I79_020860 (ubiquitinyl hydrolase 1) in Cricetulus griseus [G3IB70]

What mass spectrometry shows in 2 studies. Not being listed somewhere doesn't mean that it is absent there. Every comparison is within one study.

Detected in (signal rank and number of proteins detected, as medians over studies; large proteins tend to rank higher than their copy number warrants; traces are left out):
- CHO-K1 cells: #2400 of 5000 (2 studies, 2000 to 2800)
- CHO-K1GS cells: #2500 of 4700 (1 study)

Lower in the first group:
- stationary phase (168 h) vs exponential growth phase (96 h) [non-antibody-producing CHO-K1GS cells grown in shake-flask culture]: quantified only in Exponential (n=4)